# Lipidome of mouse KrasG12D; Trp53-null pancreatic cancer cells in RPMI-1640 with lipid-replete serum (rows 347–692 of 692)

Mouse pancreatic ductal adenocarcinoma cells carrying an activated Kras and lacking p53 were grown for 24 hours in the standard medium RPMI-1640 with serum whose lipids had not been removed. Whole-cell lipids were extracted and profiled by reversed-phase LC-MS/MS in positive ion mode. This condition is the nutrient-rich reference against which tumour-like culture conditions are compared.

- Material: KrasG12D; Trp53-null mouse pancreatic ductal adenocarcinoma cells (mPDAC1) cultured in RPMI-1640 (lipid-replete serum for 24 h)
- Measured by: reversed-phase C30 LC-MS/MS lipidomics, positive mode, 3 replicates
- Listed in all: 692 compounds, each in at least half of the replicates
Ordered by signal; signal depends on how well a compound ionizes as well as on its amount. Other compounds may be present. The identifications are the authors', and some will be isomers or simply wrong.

Cer 18:2;O2/23:0; PE 40:5; PE 37:4; PC O-42:6; PC 39:9; Cer 18:0;O2/24:1; LPC P-18:3; TG O-18:0_14:0_14:0.
PC O-35:5: detected in 2 of 3; PC 39:7; PC 44:12; PC O-33:1; PC P-18:4_18:1; PE P-18:0_20:4: detected in 2 of 3; LPC 29:1; PC 35:0.
PC 31:1; PC 39:2; TG 18:0_18:0_20:4; PC 36:6; TG 14:0_16:0_22:5; TG 14:1_44:7; DG 18:0_20:3; TG 18:1_20:0_20:2.
PC 29:0; PC P-15:2_22:6; SM 18:1;O2/24:3; PC O-36:6; TG 16:1_22:4_22:5; PC 37:6; PE 19:1_20:4; TG 18:1_18:3_22:1.
TG O-20:0_16:2_18:1; TG 14:1_18:1_22:6; PC 33:4; TG 16:0_17:0_20:4; TG 13:0_16:0_22:3; TG 17:1_18:1_20:1; DG 18:0_20:5; PE P-14:0/22:5.
Cer 18:1;O2/17:0; TG 14:0_14:0_16:1; TG 16:1_16:1_17:1; TG 12:1_22:5_23:0; TG O-18:1_16:0_16:3; TG 17:0_18:1_18:1; PE 32:0; PC 42:6.
LPE 18:1; DG 11:0_13:0; PC O-18:3/16:0; PC 33:3; PE 36:3; TG 14:0_16:0_24:0: detected in 2 of 3; PC 34:0; PE 38:5.
PE P-18:0_22:4; PC O-39:5; TG 18:1_22:4_22:5; Cer 19:1;O2/24:1; SM 38:1;O2; TG 18:2_22:6_24:1; MG O-24:6; LPC 17:0.
TG 17:0_18:1_20:3; PE-Cer 16:1;O2/19:0; TG 16:2_22:3_22:5; HexCer 18:2;O2/24:0; SM 39:1;O2; DG 18:0_18:2; SM 40:2;O2; SM 41:3;O2.
LPC P-20:4; PC O-13:0/22:1; PC 15:1_20:4; DG 16:0_20:3; PC 40:8; TG 18:1_18:4_20:4; LPC 18:0; TG 16:0_20:3_22:1.
TG 16:0_20:1_22:5; CE 24:4; PC 41:5; PC 44:8; TG O-12:1_6:0_22:4; PE 20:4_16:1; PE 35:2; LPC 16:0.
PE 39:6; HexCer 18:2;O2/24:1; TG 16:1_16:1_18:3; TG 18:1_20:3_22:5; SM 52:2;O3; PE P-16:0/20:5; PC 44:2; TG P-9:0_9:0_20:3.
DG O-15:1_20:1; TG 16:1_22:5_24:6; PC 18:1_17:2; TG 12:0_22:4_24:0; TG 18:0_18:1_19:0; PE 38:7; PC 44:1; DG 18:0_18:0.
SM 40:0;O2; PA O-4:0_15:0; TG 17:0_32:1; PE 39:5; PE 36:4; PE 34:0; TG 18:2_20:3_20:4; PC 17:0_18:1.
PC 20:5_17:1; PE O-38:8; TG 18:1_18:2_22:1; SM 52:3;O3; PC 42:5; PC 31:2; PE P-18:0/18:1; PC O-36:7.
LPC 20:1; TG 15:0_18:1_20:4; PE 23:4; PC 42:4; PC P-39:10; PC 14:0_15:1; CAR 16:0; Cer 18:1;O2/24:0.
DG 18:0_20:4; TG 16:1_18:1_26:1; PC O-42:4; TG 18:1_18:1_20:5; LPC 20:5; PE P-20:3_22:6; PC O-40:3; TG 18:0_20:4_20:5.
TG 15:0_20:1_22:1; PC 40:9; TG 18:1_19:0_20:3; TG 17:1_18:1_22:3; CE 24:3; PE O-36:1; PE 33:1; SM 22:1;O3.
TG 18:2_20:2_20:3; TG 18:0_22:4_22:6; TG 18:4_19:0_19:0; TG 16:0_16:0_24:0; SM 19:2;O2; TG 16:0_18:0_19:1; SM 42:1;O2; SM 18:2;O2/24:2.
SPB 20:0;O2; TG 18:1_20:0_22:6; DG 17:0_20:4; PE O-34:1; PC 28:1; PC O-18:4/22:1; TG 18:0_22:4_22:5; PE P-18:3/20:4.
PC P-13:1_22:6; CE 24:6; PC O-37:6; HexCer 18:2;O2/22:0; SM 18:2;O2/18:0; PC 19:2; PC 34:5; PC 30:3.
PC P-20:0; HexCer 18:2;O2/16:0; PC O-37:8; Cer 18:1;O2/16:0; PC 15:1_22:6; PE 38:2; TG 22:6_37:3; PE 40:3.
HexCer 38:1;O2; LPE 20:5; SM 38:0;O2; SM 43:4;O2; HexCer 18:1;O2/22:1; PE 37:2; TG 12:0_16:3_20:0; LPE 19:1.
TG 14:0_16:1_22:6; SM 36:0;O2; PE 19:0_20:4; TG 18:1_20:4_24:1; TG 18:1_19:0_20:4; PE P-20:3_20:4; PE 20:5_16:0; Cer 18:1;O2/20:0.
TG 18:1_20:0_22:4; TG 22:5_40:2; PE 39:3; DG 20:1_20:4; PC O-14:1_22:6; PC 17:0_22:6; TG 16:0_18:0_23:1; SM 38:2;O2.
PE 42:1; SM 18:1;O2/23:0; PC 32:3; TG 18:1_20:1_22:4; PE P-16:0/20:3; SM 34:4;O2; CE 26:5; TG 12:0_18:3_20:0.
PC P-18:4/16:0; PE O-18:1_20:3; PE P-18:0_20:3; PC O-34:5; SM 35:1;O2; PC 32:4; SM 18:1;O2/17:0; SM 36:3;O2.
SM 43:2;O2; SM 40:3;O2: detected in 2 of 3; SM 42:4;O2; PE O-36:5; PE P-18:1_16:1; PE P-16:0_16:0; TG 16:1_20:0_24:0; PE 42:6.
PE 38:6; PC 37:1; HexCer 18:1;O2/14:0; TG 18:1_22:3_22:4; HexCer 18:1;O2/21:0; PC O-39:8; CAR 13:0; TG 16:0_18:1_25:1.
LPE 20:3; TG 18:0_18:0_24:2; SM 37:1;O2; PE P-16:0_16:1: detected in 2 of 3; TG 52:7; PE 40:4; PE 42:7; HexCer 20:0;O2/20:4.
HexCer 42:3;O2; TG 20:0_20:1_20:3; PA O-22:3_18:1; SM 42:0;O2; PE 40:8; PE P-17:1/20:4; PE O-18:2_20:1; TG 22:6_34:4.
TG O-16:0_16:0_18:3; TG 20:6_22:0_22:4; PE P-18:2/20:4; PE P-16:0_18:2: detected in 2 of 3; PE P-14:0_20:4; PC 36:5; PE 39:7; PC 37:8.
SM 41:4;O3; PC O-39:9; HexCer 44:1;O2; PE P-17:0_22:5: detected in 2 of 3; PE 20:0_20:4; PE P-18:1_22:3; LPE 18:0; HexCer 19:1;O2/24:1.
CAR 14:0; PC 42:3; SM 35:2;O2; SM 18:1;O2/22:0; HexCer 18:1;O2/18:4; PE 37:1; PE P-18:0/16:0; TG 18:1_20:4_21:1.
SM 32:0;O2; SM 43:1;O2; PE P-18:1/20:4: detected in 2 of 3; PC 29:2; TG 18:1_22:5_24:1; SM 44:2;O2; PE P-20:1_22:5; PE 38:1.
PE 32:2; PE P-16:1/22:6; TG 22:4_37:1; TG 22:6_42:4; PE 42:5; HexCer 20:1;O2/24:1; LPC 30:1; TG 17:1_18:1_24:1.
DG O-12:0_22:0; PC O-35:7; TG 16:0_22:6_24:1; PE P-20:0_20:4; PC O-18:4/18:2; PC O-12:1_22:6; PE 18:2_20:4; Hex2Cer 18:1;O2/16:0.
TG 16:2_22:5_26:4; TG 16:0_20:3_24:0; PE O-38:6; TG 18:0_20:0_20:4; TG 16:0_18:0_18:3; PE 38:8; PE P-14:0/22:6; PC 31:3.
TG 18:1_18:1_26:3; PC 35:6; PC 36:7; TG 20:3_22:4_22:5; PC 44:6; PE P-15:0_20:4: detected in 2 of 3; PE P-16:1/22:5; PE 36:6.
PE P-17:1_18:1; PC 44:5; HexCer 42:4;O2: detected in 2 of 3; PC O-32:3; TG 18:2_22:6_22:6; PE 18:3_20:4; PI 18:0_20:4; HexCer 42:1;O2.
PE 18:3_18:2; SM 44:1;O2: detected in 2 of 3; PE P-17:0_18:1; PS 36:1; TG 18:2_20:2_24:0; TG 22:6_40:0; TG 18:1_22:5_24:0; PC 35:3.
PC 33:5; SM 43:4;O3; TG 22:6_40:1; PE O-34:4: detected in 2 of 3; TG 18:1_22:6_24:0; BMP 22:6_22:6; DG 16:0_18:3; PE O-40:8: detected in 2 of 3.
BMP 22:5_22:6: detected in 2 of 3; TG 16:0_18:3_20:0; TG 22:4_42:1: detected in 2 of 3; TG 66:11; PE 18:3_16:0; PC 34:6; SM 39:1;O3: detected in 2 of 3; PE 40:9.
PC 37:9; PC O-37:9: detected in 2 of 3.